## Carbonate-washed crude membranes from Saccharomyces cerevisiae expressing tagged Rtn1 (rows 1–206 of 2895)

Crude 100,000 g membranes from yeast expressing FLAG-tagged Rtn1 were washed with sodium carbonate. At high pH this strips peripheral proteins off membranes while integral membrane proteins stay behind.

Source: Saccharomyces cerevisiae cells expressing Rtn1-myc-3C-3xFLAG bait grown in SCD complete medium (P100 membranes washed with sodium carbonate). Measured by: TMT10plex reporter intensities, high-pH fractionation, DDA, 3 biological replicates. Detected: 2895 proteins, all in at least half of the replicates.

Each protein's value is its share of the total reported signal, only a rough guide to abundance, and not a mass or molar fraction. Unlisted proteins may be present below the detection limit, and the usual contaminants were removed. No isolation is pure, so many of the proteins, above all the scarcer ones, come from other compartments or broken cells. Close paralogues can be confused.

RPL3 Large ribosomal subunit protein uL3 [P14126] [7700 ppm]
RPS4A Small ribosomal subunit protein eS4A [P0CX35] [5900 ppm]
RPL18A Large ribosomal subunit protein eL18A [P0CX49] [5400 ppm]
URA2 Multifunctional protein URA2 [P07259] [5300 ppm]
RPL16B Large ribosomal subunit protein uL13B [P26785] [4800 ppm]
RPL19A Large ribosomal subunit protein eL19A [P0CX82] [4600 ppm]
RPL10 Large ribosomal subunit protein uL16 [P41805] [4100 ppm]
RPL2A Large ribosomal subunit protein uL2A [P0CX45] [4100 ppm]
RPS23A Small ribosomal subunit protein uS12A [P0CX29] [4000 ppm]
RPL32 Large ribosomal subunit protein eL32 [P38061] [4000 ppm]
RPL21A Large ribosomal subunit protein eL21A [Q02753] [3700 ppm]
YEF3 Elongation factor 3A [P16521] [3500 ppm]
ACC1 Acetyl-CoA carboxylase [Q00955] [3500 ppm]
TOM70 Mitochondrial import receptor subunit TOM70 [P07213] [3400 ppm]
YBT1 ATP-dependent bile acid permease [P32386] [3400 ppm]
PEP1 Vacuolar protein sorting/targeting protein VPS10 [P32319] [3300 ppm]
TCB3 Tricalbin-3 [Q03640] [3200 ppm]
RPS3 Small ribosomal subunit protein uS3 [P05750] [3200 ppm]
RPS24A Small ribosomal subunit protein eS24A [P0CX31] [3200 ppm]
RPS18A Small ribosomal subunit protein uS13A [P0CX55] [3100 ppm]
GCN1 eIF-2-alpha kinase activator GCN1 [P33892] [3100 ppm]
PDR5 Pleiotropic ABC efflux transporter of multiple drugs [P33302] [2900 ppm]
RPL43A Large ribosomal subunit protein eL43A [P0CX25] [2900 ppm]
NEW1 [NU+] prion formation protein 1 [Q08972] [2900 ppm]
MDN1 Midasin [Q12019] [2800 ppm]
VTC4 Vacuolar transporter chaperone complex subunit 4 [P47075] [2800 ppm]
RPS8A Small ribosomal subunit protein eS8A [P0CX39] [2800 ppm]
SPF1 Endoplasmic reticulum transmembrane helix translocase [P39986] [2700 ppm]
COY1 Protein CASP [P34237] [2700 ppm]
FAS2 Fatty acid synthase subunit alpha [P19097] [2700 ppm]
VTC3 Vacuolar transporter chaperone 3 complex subunit 3 [Q02725] [2600 ppm]
MNN2 Alpha-1,2-mannosyltransferase MNN2 [P38069] [2600 ppm]
TEF1 Elongation factor 1-alpha [P02994] [2600 ppm]
VTC2 Vacuolar transporter chaperone complex subunit 2 [P43585] [2500 ppm]
TCB1 Tricalbin-1 [Q12466] [2500 ppm]
RPS6A Small ribosomal subunit protein eS6A [P0CX37] [2500 ppm]
RPS2 Small ribosomal subunit protein uS5 [P25443] [2400 ppm]
TCB2 Tricalbin-2 [P48231] [2400 ppm]
POR1 Non-selective voltage-gated ion channel 1 [P04840] [2300 ppm]
RPL20A Large ribosomal subunit protein eL20A [P0CX23] [2300 ppm]
PMA1 Plasma membrane ATPase 1 [P05030] [2300 ppm]
RPS17A Small ribosomal subunit protein eS17A [P02407] [2300 ppm]
YCP4 Flavoprotein-like protein YCP4 [P25349] [2300 ppm]
RPL1A Large ribosomal subunit protein uL1A [P0CX43] [2300 ppm]
RPS11A Small ribosomal subunit protein uS17A [P0CX47] [2200 ppm]
NDE1 External NADH-ubiquinone oxidoreductase 1, mitochondrial [P40215] [2200 ppm]
PET9 ADP,ATP carrier protein 2 [P18239] [2200 ppm]
GNP1 High-affinity glutamine permease [P48813] [2200 ppm]
EFT1 Elongation factor 2 [P32324] [2200 ppm]
IST2 Increased sodium tolerance protein 2 [P38250] [2200 ppm]
NIP1 Eukaryotic translation initiation factor 3 subunit C [P32497] [2200 ppm]
GAS1 1,3-beta-glucanosyltransferase GAS1 [P22146] [2100 ppm]
RPL16A Large ribosomal subunit protein uL13A [P26784] [2100 ppm]
POM152 Nucleoporin POM152 [P39685] [2100 ppm]
RPL34B Large ribosomal subunit protein eL34B [P40525] [2100 ppm]
VAC8 Vacuolar protein 8 [P39968] [2000 ppm]
PHO88 SRP-independent targeting protein 3 [P38264] [2000 ppm]
CHC1 Clathrin heavy chain [P22137] [2000 ppm]
SEC7 ADP-ribosylation factor guanine nucleotide-exchange factor SEC7 [P11075] [2000 ppm]
CDC39 General negative regulator of transcription subunit 1 [P25655] [2000 ppm]
RPL14A Large ribosomal subunit protein eL14A [P36105] [2000 ppm]
NUM1 Nuclear migration protein NUM1 [Q00402] [2000 ppm]
MNN1 Alpha-1,3-mannosyltransferase MNN1 [P39106] [1900 ppm]
FAS1 Fatty acid synthase subunit beta [P07149] [1900 ppm]
EMP47 Protein EMP47 [P43555] [1900 ppm]
PMR1 Calcium-transporting ATPase 1 [P13586] [1900 ppm]
KAR2 Endoplasmic reticulum chaperone BiP [P16474] [1900 ppm]
RPS25B Small ribosomal subunit protein eS25B [P0C0T4] [1900 ppm]
EPS1 ER-retained PMA1-suppressing protein 1 [P40557] [1900 ppm]
SEY1 Protein SEY1 [Q99287] [1900 ppm]
GDA1 Guanosine-diphosphatase [P32621] [1900 ppm]
YCF1 Metal resistance protein YCF1 [P39109] [1800 ppm]
RPS31 Ubiquitin-ribosomal protein eS31 fusion protein [P05759] [1800 ppm]
ECM33 Cell wall protein ECM33 [P38248] [1800 ppm]
LYS12 Homoisocitrate dehydrogenase, mitochondrial [P40495] [1800 ppm]
SHE10 Outer spore wall assembly protein SHE10 [P53075] [1800 ppm]
CLU1 Clustered mitochondria protein 1 [Q03690] [1800 ppm]
RAS2 Ras-like protein 2 [P01120] [1800 ppm]
KRE2 Glycolipid 2-alpha-mannosyltransferase [P27809] [1800 ppm]
RPG1 Eukaryotic translation initiation factor 3 subunit A [P38249] [1700 ppm]
YPT1 GTP-binding protein YPT1 [P01123] [1700 ppm]
RPL27A Large ribosomal subunit protein eL27A [P0C2H6] [1700 ppm]
CHO2 Phosphatidylethanolamine N-methyltransferase [P05374] [1700 ppm]
ERV46 ER-derived vesicles protein ERV46 [P39727] [1700 ppm]
MYO2 Myosin-2 [P19524] [1700 ppm]
MDM38 Mitochondrial distribution and morphology protein 38 [Q08179] [1700 ppm]
VPH1 V-type proton ATPase subunit a, vacuolar isoform [P32563] [1600 ppm]
MRH1 Protein MRH1 [Q12117] [1600 ppm]
SLC1 1-acyl-sn-glycerol-3-phosphate acyltransferase [P33333] [1600 ppm]
TAL1 Transaldolase [P15019] [1600 ppm]
DPM1 Dolichol-phosphate mannosyltransferase [P14020] [1500 ppm]
ARO1 Pentafunctional AROM polypeptide [P08566] [1500 ppm]
P1707_RE [1500 ppm]
DNF1 Phospholipid-transporting ATPase DNF1 [P32660] [1500 ppm]
VPS13 Intermembrane lipid transfer protein VPS13 [Q07878] [1500 ppm]
NOC2 Nucleolar complex protein 2 [P39744] [1500 ppm]
KTR1 Alpha-1,2 mannosyltransferase KTR1 [P27810] [1500 ppm]
FKS1 1,3-beta-glucan synthase component FKS1 [P38631] [1500 ppm]
PMT2 Dolichyl-phosphate-mannose--protein mannosyltransferase 2 [P31382] [1400 ppm]
RPS5 Small ribosomal subunit protein uS7 [P26783] [1400 ppm]
YTA12 Mitochondrial inner membrane m-AAA protease component YTA12 [P40341] [1400 ppm]
FMP27 Protein FMP27, mitochondrial [Q06179] [1400 ppm]
RPS13 Small ribosomal subunit protein uS15 [P05756] [1400 ppm]
PHB1 Prohibitin-1 [P40961] [1400 ppm]
AIM9 Altered inheritance of mitochondria protein 9, mitochondrial [P40053] [1400 ppm]
MNN5 Alpha-1,2-mannosyltransferase MNN5 [P46982] [1400 ppm]
MNN11 Probable alpha-1,6-mannosyltransferase MNN11 [P46985] [1400 ppm]
TOM40 Mitochondrial import receptor subunit TOM40 [P23644] [1400 ppm]
OLA1 Obg-like ATPase 1 [P38219] [1400 ppm]
DAP2 Dipeptidyl aminopeptidase B [P18962] [1400 ppm]
ADP1 Probable ATP-dependent permease [P25371] [1400 ppm]
SEC18 Vesicular-fusion protein SEC18 [P18759] [1400 ppm]
USO1 Intracellular protein transport protein USO1 [P25386] [1300 ppm]
STV1 V-type proton ATPase subunit a, Golgi isoform [P37296] [1300 ppm]
TCP1 T-complex protein 1 subunit alpha [P12612] [1300 ppm]
RPL24A Large ribosomal subunit protein eL24A [P04449] [1300 ppm]
NCP1 NADPH--cytochrome P450 reductase [P16603] [1300 ppm]
SUP35 Eukaryotic peptide chain release factor GTP-binding subunit [P05453] [1300 ppm]
GSF2 Glucose-signaling factor 2 [Q04697] [1300 ppm]
RPL5 Large ribosomal subunit protein uL18 [P26321] [1300 ppm]
LCB2 Serine palmitoyltransferase 2 [P40970] [1300 ppm]
BPT1 Bile pigment transporter 1 [P14772] [1300 ppm]
PDA1 Pyruvate dehydrogenase E1 component subunit alpha, mitochondrial [P16387] [1300 ppm]
FAA1 Long-chain-fatty-acid--CoA ligase 1 [P30624] [1300 ppm]
RPP0 Large ribosomal subunit protein uL10 [P05317] [1300 ppm]
RPS14B Small ribosomal subunit protein uS11B [P39516] [1300 ppm]
YJU3 Monoglyceride lipase [P28321] [1300 ppm]
NET1 Nucleolar protein NET1 [P47035] [1300 ppm]
EMC1 ER membrane protein complex subunit 1 [P25574] [1300 ppm]
CHS3 Chitin synthase 3 [P29465] [1300 ppm]
PMC1 Calcium-transporting ATPase 2 [P38929] [1200 ppm]
SAC1 Phosphatidylinositol-3-phosphatase SAC1 [P32368] [1200 ppm]
SEC16 COPII coat assembly protein SEC16 [P48415] [1200 ppm]
ERV25 Endoplasmic reticulum vesicle protein 25 [P54837] [1200 ppm]
ERG6 Sterol 24-C-methyltransferase ERG6 [P25087] [1200 ppm]
CCT8 T-complex protein 1 subunit theta [P47079] [1200 ppm]
KTR6 Mannosyltransferase KTR6 [P54070] [1200 ppm]
RPL37A Large ribosomal subunit protein eL37A [P49166] [1200 ppm]
NEO1 Phospholipid-transporting ATPase NEO1 [P40527] [1200 ppm]
PSG1 PMA1 stabilization in the Golgi protein 1 [P36081] [1200 ppm]
RPT6 26S proteasome regulatory subunit 8 homolog [Q01939] [1200 ppm]
PHB2 Prohibitin-2 [P50085] [1200 ppm]
SEC4 Ras-related protein SEC4 [P07560] [1200 ppm]
RPO21 DNA-directed RNA polymerase II subunit RPB1 [P04050] [1200 ppm]
ERG5 C-22 sterol desaturase ERG5 [P54781] [1200 ppm]
RPL35A Large ribosomal subunit protein uL29A [P0CX84] [1200 ppm]
TOM71 Protein TOM71 [P38825] [1200 ppm]
PMT1 Dolichyl-phosphate-mannose--protein mannosyltransferase 1 [P33775] [1200 ppm]
DRS2 Phospholipid-transporting ATPase DRS2 [P39524] [1200 ppm]
SAC6 Fimbrin [P32599] [1200 ppm]
SFB3 SED5-binding protein 3 [P38810] [1200 ppm]
NOG1 Nucleolar GTP-binding protein 1 [Q02892] [1200 ppm]
MNN9 Mannan polymerase complexes subunit MNN9 [P39107] [1200 ppm]
NOP56 Nucleolar protein 56 [Q12460] [1200 ppm]
TIM44 Mitochondrial import inner membrane translocase subunit TIM44 [Q01852] [1200 ppm]
ATG27 Autophagy-related protein 27 [P46989] [1200 ppm]
CBR1 NADH-cytochrome b5 reductase 1 [P38626] [1100 ppm]
ERO1 Endoplasmic oxidoreductin-1 [Q03103] [1100 ppm]
SPA2 Protein SPA2 [P23201] [1100 ppm]
RRP5 rRNA biogenesis protein RRP5 [Q05022] [1100 ppm]
DIC1 Mitochondrial dicarboxylate transporter [Q06143] [1100 ppm]
TIF1 ATP-dependent RNA helicase eIF4A [P10081] [1100 ppm]
YOR1 Oligomycin resistance ATP-dependent permease YOR1 [P53049] [1100 ppm]
HXT7 High-affinity hexose transporter HXT7 [P39004] [1100 ppm]
OSM1 Fumarate reductase 2 [P21375] [1100 ppm]
YPT7 Ypt/Rab-type GTPase YPT7 [P32939] [1100 ppm]
KEX1 Pheromone-processing carboxypeptidase KEX1 [P09620] [1100 ppm]
CWH43 Protein CWH43 [P25618] [1100 ppm]
YHM2 Citrate/oxoglutarate carrier protein [Q04013] [1100 ppm]
SAM3 S-adenosylmethionine permease SAM3 [Q08986] [1100 ppm]
MAK21 Ribosome biogenesis protein MAK21 [Q12176] [1100 ppm]
ILV1 Threonine dehydratase, mitochondrial [P00927] [1100 ppm]
YME1 Mitochondrial inner membrane i-AAA protease supercomplex subunit YME1 [P32795] [1100 ppm]
YPT31 GTP-binding protein YPT31/YPT8 [P38555] [1100 ppm]
SEC63 Protein translocation protein SEC63 [P14906] [1100 ppm]
YET3 Endoplasmic reticulum transmembrane protein 3 [Q07451] [1100 ppm]
KTR4 Probable mannosyltransferase KTR4 [P38131] [1100 ppm]
UTP10 U3 small nucleolar RNA-associated protein 10 [P42945] [1100 ppm]
SNQ2 Protein SNQ2 [P32568] [1100 ppm]
RPL28 Large ribosomal subunit protein uL15 [P02406] [1100 ppm]
ALG11 GDP-Man:Man(3)GlcNAc(2)-PP-Dol alpha-1,2-mannosyltransferase [P53954] [1100 ppm]
SRP54 Signal recognition particle subunit SRP54 [P20424] [1100 ppm]
RSN1 Uncharacterized protein RSN1 [Q03516] [1100 ppm]
URB1 Nucleolar pre-ribosomal-associated protein 1 [P34241] [1100 ppm]
NUG1 Nuclear GTP-binding protein NUG1 [P40010] [1000 ppm]
MYO1 Myosin-1 [P08964] [1000 ppm]
RPA190 DNA-directed RNA polymerase I subunit RPA190 [P10964] [1000 ppm]
MON2 Protein MON2 [P48563] [1000 ppm]
RSR1 Ras-related protein RSR1 [P13856] [1000 ppm]
VOA1 V0 assembly protein 1 [P53262] [1000 ppm]
PMT4 Dolichyl-phosphate-mannose--protein mannosyltransferase 4 [P46971] [1000 ppm]
CCT4 T-complex protein 1 subunit delta [P39078] [1000 ppm]
PUF6 Pumilio homology domain family member 6 [Q04373] [1000 ppm]
VTI1 t-SNARE VTI1 [Q04338] [1000 ppm]
NOP4 Nucleolar protein 4 [P37838] [1000 ppm]
RAS1 Ras-like protein 1 [P01119] [1000 ppm]
SSS1 Protein transport protein SSS1 [P35179] [1000 ppm]
SCS2 Vesicle-associated membrane protein-associated protein SCS2 [P40075] [1000 ppm]
ERG1 Squalene epoxidase ERG1 [P32476] [1000 ppm]
DIP5 Dicarboxylic amino acid permease [P53388] [1000 ppm]
AHA1 Hsp90 co-chaperone AHA1 [Q12449] [1000 ppm]
TYW1 S-adenosyl-L-methionine-dependent tRNA 4-demethylwyosine synthase [Q08960] [1000 ppm]
FAA4 Long-chain-fatty-acid--CoA ligase 4 [P47912] [990 ppm]
ERG11 Lanosterol 14-alpha demethylase CYP51 [P10614] [990 ppm]
VMA5 V-type proton ATPase subunit C [P31412] [990 ppm]
RPL25 Large ribosomal subunit protein uL23 [P04456] [990 ppm]

Integral membrane proteins from many compartments now appear high in the ranking: the tricalbins TCB1–3 and IST2 at ER–plasma membrane contacts, vacuolar VTC subunits, plasma membrane PMA1, and mitochondrial POR1 and TOM70. Ribosomal proteins remain prominent, so the wash does not fully remove ribosomes.